ALDOA (Fructose-bisphosphate aldolase) in Felis catus [A0ABI7ZTN8]

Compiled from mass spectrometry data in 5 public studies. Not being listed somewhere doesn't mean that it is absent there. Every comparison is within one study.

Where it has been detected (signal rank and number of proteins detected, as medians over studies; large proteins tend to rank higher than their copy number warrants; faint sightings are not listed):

* skeletal muscle; rank 16 of 2100 (1 study)
* oocytes; rank 49 of 3200 (1 study)
* brain; rank 58 of 1300 (1 study)
* renal cortex; rank 100 of 2600 (1 study)
* renal medulla; rank 120 of 2400 (1 study)
* blood serum; rank 290 of 1600 (1 study)
* adipose tissue; rank 210 of 350 (1 study)